# Leucine-rich repeat-containing protein 10B (LRRC10B) in Homo sapiens [A6NIK2]

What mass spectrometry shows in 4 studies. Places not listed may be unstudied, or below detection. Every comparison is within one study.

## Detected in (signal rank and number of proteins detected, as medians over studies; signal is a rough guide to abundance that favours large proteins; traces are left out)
  patient-derived glioblastoma cells; no. 770 of 4100 (1 study)
  cerebral cortex; no. 2200 of 4600 (2 studies, 1100 to 3400)

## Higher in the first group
  rosiglitazone vs solvent control, in adipocytes differentiated in culture from stromal vascular fraction cells of human subcutaneous adipose tissue: 3x (n=7)